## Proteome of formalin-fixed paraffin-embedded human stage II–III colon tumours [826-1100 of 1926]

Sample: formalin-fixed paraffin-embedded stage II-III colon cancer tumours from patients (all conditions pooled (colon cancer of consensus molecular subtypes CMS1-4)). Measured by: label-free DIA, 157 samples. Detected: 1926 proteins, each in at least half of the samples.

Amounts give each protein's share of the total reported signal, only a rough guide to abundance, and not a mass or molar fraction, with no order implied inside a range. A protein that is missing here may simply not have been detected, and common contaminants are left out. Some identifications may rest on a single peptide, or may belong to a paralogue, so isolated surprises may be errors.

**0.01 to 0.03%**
- ABHD11 Protein ABHD11
- ACAT1 Acetyl-CoA acetyltransferase, mitochondrial
- ACIN1 Apoptotic chromatin condensation inducer in the nucleus
- ACY1 Aminoacylase-1
- ADSS2 Adenylosuccinate synthetase isozyme 2
- AFG3L2 AFG3-like protein 2
- AK1 Adenylate kinase isoenzyme 1
- AKR1C3 Aldo-keto reductase family 1 member C3
- AKR7A3 Aflatoxin B1 aldehyde reductase member 3
- ALDH1B1 Aldehyde dehydrogenase X, mitochondrial
- ALDH4A1 Delta-1-pyrroline-5-carboxylate dehydrogenase, mitochondrial
- ALDH5A1 Succinate-semialdehyde dehydrogenase, mitochondrial
- ALDH7A1 Alpha-aminoadipic semialdehyde dehydrogenase
- ALDOC Fructose-bisphosphate aldolase C
- API5 Apoptosis inhibitor 5
- APMAP Adipocyte plasma membrane-associated protein
- APOC3 Apolipoprotein C-III
- ARHGEF1 Rho guanine nucleotide exchange factor 1
- ARPC1B Actin-related protein 2/3 complex subunit 1B
- ASL Argininosuccinate lyase
- ASPH Aspartyl/asparaginyl beta-hydroxylase
- ATP6V1G1 V-type proton ATPase subunit G 1
- AZGP1 Zinc-alpha-2-glycoprotein
- BASP1 Brain acid soluble protein 1
- BPI Bactericidal permeability-increasing protein
- BTF3L4 Transcription factor BTF3 homolog 4
- C1QB Complement C1q subcomponent subunit B
- CAND1 Cullin-associated NEDD8-dissociated protein 1
- CAVIN2 Caveolae-associated protein 2
- CCAR2 Cell cycle and apoptosis regulator protein 2
- CCDC9 Coiled-coil domain-containing protein 9
- CCT4 T-complex protein 1 subunit delta
- CD2AP CD2-associated protein
- CDV3 Protein CDV3 homolog
- CELF1 CUGBP Elav-like family member 1
- CES2 Cocaine esterase
- CHCHD3 MICOS complex subunit MIC19
- CHDH Choline dehydrogenase, mitochondrial
- CLCA1 Calcium-activated chloride channel regulator 1
- CLTA Clathrin light chain A
- CLTB Clathrin light chain B
- CNN2 Calponin-2
- CNPY3 Protein canopy homolog 3
- COL18A1 Collagen alpha-1(XVIII) chain
- COX6C Cytochrome c oxidase subunit 6C
- CPSF7 Cleavage and polyadenylation specificity factor subunit 7
- CREB1 Cyclic AMP-responsive element-binding protein 1
- CRK Adapter molecule crk
- CRKL Crk-like protein
- CSE1L Exportin-2
- CST3 Cystatin-C
- CTSS Cathepsin S
- CYCS Cytochrome c
- CYFIP1 Cytoplasmic FMR1-interacting protein 1
- DARS1 Aspartate--tRNA ligase, cytoplasmic
- DBI Acyl-CoA-binding protein
- DBN1 Drebrin
- DCPS m7GpppX diphosphatase
- DCTPP1 dCTP pyrophosphatase 1
- DDAH2 N(G),N(G)-dimethylarginine dimethylaminohydrolase 2
- DDX42 ATP-dependent RNA helicase DDX42
- DECR1 2,4-dienoyl-CoA reductase [(3E)-enoyl-CoA-producing], mitochondrial
- DNM1L Dynamin-1-like protein
- DNPEP Aspartyl aminopeptidase
- DPP3 Dipeptidyl peptidase 3
- DUT Deoxyuridine 5'-triphosphate nucleotidohydrolase, mitochondrial
- DYNC1I2 Cytoplasmic dynein 1 intermediate chain 2
- EBP 3-beta-hydroxysteroid-Delta(8),Delta(7)-isomerase
- EFEMP1 EGF-containing fibulin-like extracellular matrix protein 1
- EHD2 EH domain-containing protein 2
- EIF1 Eukaryotic translation initiation factor 1
- EIF3A Eukaryotic translation initiation factor 3 subunit A
- EIF3J Eukaryotic translation initiation factor 3 subunit J
- EIF4A2 Eukaryotic initiation factor 4A-II
- EIF5 Eukaryotic translation initiation factor 5
- ELF1 ETS-related transcription factor Elf-1
- EML2 Echinoderm microtubule-associated protein-like 2
- EPB41L2 Band 4.1-like protein 2
- EPDR1 Mammalian ependymin-related protein 1
- EPRS1 Bifunctional glutamate/proline--tRNA ligase
- EPS8L2 Epidermal growth factor receptor kinase substrate 8-like protein 2
- ERAP1 Endoplasmic reticulum aminopeptidase 1
- ERLIN1 Erlin-1
- ESYT1 Extended synaptotagmin-1
- ETF1 Eukaryotic peptide chain release factor subunit 1
- FABP4 Fatty acid-binding protein, adipocyte
- FBN1 Fibrillin-1
- FCGBP IgGFc-binding protein
- FIP1L1 Pre-mRNA 3'-end-processing factor FIP1
- FSCN1 Fascin
- FTH1 Ferritin heavy chain
- G3BP1 Ras GTPase-activating protein-binding protein 1
- GALK1 Galactokinase
- GC Vitamin D-binding protein
- GDF15 Growth/differentiation factor 15
- GLB1 Beta-galactosidase
- GLUD1 Glutamate dehydrogenase 1, mitochondrial
- GNAI3 Guanine nucleotide-binding protein G(i) subunit alpha-3
- GNS N-acetylglucosamine-6-sulfatase
- GOLIM4 Golgi integral membrane protein 4
- GOLM2 Protein GOLM2
- GOT2 Aspartate aminotransferase, mitochondrial
- GPX1 Glutathione peroxidase 1
- GRB2 Growth factor receptor-bound protein 2
- H1-10 Histone H1.10
- H2BU1 Histone H2B type 3-B
- HEBP1 Heme-binding protein 1
- HEBP2 Heme-binding protein 2
- HLA-C HLA class I histocompatibility antigen, C alpha chain
- HMGB1 High mobility group protein B1
- HMGB2 High mobility group protein B2
- HMGN2 Non-histone chromosomal protein HMG-17
- HMGN4 High mobility group nucleosome-binding domain-containing protein 4
- HNRNPDL Heterogeneous nuclear ribonucleoprotein D-like
- HRG Histidine-rich glycoprotein
- HSPB8 Heat shock protein beta-8
- HSPH1 Heat shock protein 105 kDa
- IARS1 Isoleucine--tRNA ligase, cytoplasmic
- IL16 Pro-interleukin-16
- IRGQ Immunity-related GTPase family Q protein
- ISOC2 Isochorismatase domain-containing protein 2
- ITGA5 Integrin alpha-5
- ITGAM Integrin alpha-M
- ITGB2 Integrin beta-2
- ITGB4 Integrin beta-4
- ITIH2 Inter-alpha-trypsin inhibitor heavy chain H2
- ITIH4 Inter-alpha-trypsin inhibitor heavy chain H4
- KANK2 KN motif and ankyrin repeat domain-containing protein 2
- KIF5B Kinesin-1 heavy chain
- KLC4 Kinesin light chain 4
- LAMA5 Laminin subunit alpha-5
- LBR Delta(14)-sterol reductase LBR
- LCN2 Neutrophil gelatinase-associated lipocalin
- LIN7C Protein lin-7 homolog C
- LMO7 LIM domain only protein 7
- LUC7L2 Putative RNA-binding protein Luc7-like 2
- MAGOH Protein mago nashi homolog
- MAGOHB Protein mago nashi homolog 2
- MAP1S Microtubule-associated protein 1S
- MAPRE1 Microtubule-associated protein RP/EB family member 1
- MAT2A S-adenosylmethionine synthase isoform type-2
- MCAM Cell surface glycoprotein MUC18
- MIA3 Transport and Golgi organization protein 1 homolog
- MISP Mitotic interactor and substrate of PLK1
- MISP3 Uncharacterized protein MISP3
- MLEC Malectin
- MOGS Mannosyl-oligosaccharide glucosidase
- MRPL13 39S ribosomal protein L13, mitochondrial
- MRPL19 39S ribosomal protein L19, mitochondrial
- MRPL34 39S ribosomal protein L34, mitochondrial
- MRPL38 39S ribosomal protein L38, mitochondrial
- MRPL4 39S ribosomal protein L4, mitochondrial
- MTHFD1 C-1-tetrahydrofolate synthase, cytoplasmic
- MYH10 Myosin-10
- MYO1C Unconventional myosin-Ic
- NACA Nascent polypeptide-associated complex subunit alpha, muscle-specific form
- NAP1L1 Nucleosome assembly protein 1-like 1
- NAXE NAD(P)H-hydrate epimerase
- NDUFA2 NADH dehydrogenase [ubiquinone] 1 alpha subcomplex subunit 2
- NDUFB4 NADH dehydrogenase [ubiquinone] 1 beta subcomplex subunit 4
- NECTIN2 Nectin-2
- NENF Neudesin
- NIT2 Omega-amidase NIT2
- NMT1 Glycylpeptide N-tetradecanoyltransferase 1
- NPM1 Nucleophosmin
- NRAS
- OGDH 2-oxoglutarate dehydrogenase, mitochondrial
- OLFML3 Olfactomedin-like protein 3
- ORM2 Alpha-1-acid glycoprotein 2
- OXSR1 Serine/threonine-protein kinase OSR1
- P4HA2 Prolyl 4-hydroxylase subunit alpha-2
- PABPC4 Polyadenylate-binding protein 4
- PAK2 Serine/threonine-protein kinase PAK 2
- PARP1
- PAXX Protein PAXX
- PCNP PEST proteolytic signal-containing nuclear protein
- PDCD4 Programmed cell death protein 4
- PDLIM3 PDZ and LIM domain protein 3
- PDLIM5 PDZ and LIM domain protein 5
- PDXDC1 Pyridoxal-dependent decarboxylase domain-containing protein 1
- PELP1 Proline-, glutamic acid- and leucine-rich protein 1
- PFDN6 Prefoldin subunit 6
- PGLYRP2 N-acetylmuramoyl-L-alanine amidase
- PGM3 Phosphoacetylglucosamine mutase
- PLBD1 Phospholipase B-like 1
- PLG Plasminogen
- PLIN1 Perilipin-1
- PLOD3 Multifunctional procollagen lysine hydroxylase and glycosyltransferase LH3
- PLS3 Plastin-3
- PNP Purine nucleoside phosphorylase
- POLR1D DNA-directed RNA polymerases I and III subunit RPAC2
- PPP2R1A Serine/threonine-protein phosphatase 2A 65 kDa regulatory subunit A alpha isoform
- PRAF2 PRA1 family protein 2
- PSMA5 Proteasome subunit alpha type-5
- PSMA7 Proteasome subunit alpha type-7
- PSMB10 Proteasome subunit beta type-10
- PSMB4 Proteasome subunit beta type-4
- PSMC3 26S proteasome regulatory subunit 6A
- PSMD4 26S proteasome non-ATPase regulatory subunit 4
- PSMD9 26S proteasome non-ATPase regulatory subunit 9
- PSME1 Proteasome activator complex subunit 1
- PTGFRN Prostaglandin F2 receptor negative regulator
- PTMS Parathymosin
- PUF60 Poly(U)-binding-splicing factor PUF60
- PURB Transcriptional activator protein Pur-beta
- PYM1 Partner of Y14 and mago
- QTRT1 Queuine tRNA-ribosyltransferase catalytic subunit 1
- RAB7A Ras-related protein Rab-7a
- RANBP1 Ran-specific GTPase-activating protein
- RANBP3 Ran-binding protein 3
- RAP1B Ras-related protein Rap-1b
- RAVER1 Ribonucleoprotein PTB-binding 1
- RBM12 RNA-binding protein 12
- RCC2 Protein RCC2
- RCN3 Reticulocalbin-3
- RETN Resistin
- RPL14 60S ribosomal protein L14
- RPL17 60S ribosomal protein L17
- RPL18A 60S ribosomal protein L18a
- RPL23A 60S ribosomal protein L23a
- RPS11 40S ribosomal protein S11
- SCAMP3 Secretory carrier-associated membrane protein 3
- SEC22B Vesicle-trafficking protein SEC22b
- SERPING1 Plasma protease C1 inhibitor
- SFXN1 Sideroflexin-1
- SGSH N-sulphoglucosamine sulphohydrolase
- SIPA1 Signal-induced proliferation-associated protein 1
- SLC2A1 Solute carrier family 2, facilitated glucose transporter member 1
- SLC3A2 4F2 cell-surface antigen heavy chain
- SLMAP Sarcolemmal membrane-associated protein
- SNAPIN SNARE-associated protein Snapin
- SNRPA U1 small nuclear ribonucleoprotein A
- SNRPB Small nuclear ribonucleoprotein-associated proteins B and B'
- SNRPD2 Small nuclear ribonucleoprotein Sm D2
- SNX12 Sorting nexin-12
- SNX5 Sorting nexin-5
- SON Protein SON
- SORD Sorbitol dehydrogenase
- SPCS2 Signal peptidase complex subunit 2
- SQOR Sulfide:quinone oxidoreductase, mitochondrial
- STAT1 Signal transducer and activator of transcription 1-alpha/beta
- STAU1 Double-stranded RNA-binding protein Staufen homolog 1
- STOM Stomatin
- SUMF2 Inactive C-alpha-formylglycine-generating enzyme 2
- SYMPK Symplekin
- TAP1 Antigen peptide transporter 1
- TARS1 Threonine--tRNA ligase 1, cytoplasmic
- TCERG1 Transcription elongation regulator 1
- TCP1 T-complex protein 1 subunit alpha
- TIAL1 Nucleolysin TIAR
- TIMM13 Mitochondrial import inner membrane translocase subunit Tim13
- TIMM9 Mitochondrial import inner membrane translocase subunit Tim9
- TJP2 Tight junction protein ZO-2
- TKFC Triokinase/FMN cyclase
- TNS2 Tensin-2
- TOLLIP Toll-interacting protein
- TOM1 Target of Myb protein 1
- TOMM22 Mitochondrial import receptor subunit TOM22 homolog
- TPPP3 Tubulin polymerization-promoting protein family member 3
- TPR Nucleoprotein TPR
- TRAP1 Heat shock protein 75 kDa, mitochondrial
- TUBG1 Tubulin gamma-1 chain
- TUFM Elongation factor Tu, mitochondrial
- TXNL1 Thioredoxin-like protein 1
- UPF1 Regulator of nonsense transcripts 1
- USO1 General vesicular transport factor p115
- USP5 Ubiquitin carboxyl-terminal hydrolase 5
- VAPA Vesicle-associated membrane protein-associated protein A
- VAPB Vesicle-associated membrane protein-associated protein B/C
- VPS4B Vacuolar protein sorting-associated protein 4B
- WBP11 WW domain-binding protein 11
- XRCC5 X-ray repair cross-complementing protein 5
- YAP1 Transcriptional coactivator YAP1
- YLPM1 YLP motif-containing protein 1
- YTHDF2 YTH domain-containing family protein 2